Rattus norvegicus BEN domain containing 3 (Bend3)

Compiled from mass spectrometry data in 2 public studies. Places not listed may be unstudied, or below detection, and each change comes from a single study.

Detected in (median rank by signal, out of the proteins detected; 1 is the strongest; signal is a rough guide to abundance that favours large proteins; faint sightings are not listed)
- heart primordium  rank 2400 of 7200 (1 study)
- primitive heart tube  rank 4000 of 7100 (1 study)

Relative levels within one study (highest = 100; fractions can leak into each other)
- fractions of INS-1E cells: nucleus 100, membranes 22, whole 14

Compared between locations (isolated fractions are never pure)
- nucleus vs total lysate, in Rattus norvegicus INS-1E cells: 6.9-fold higher (n=3)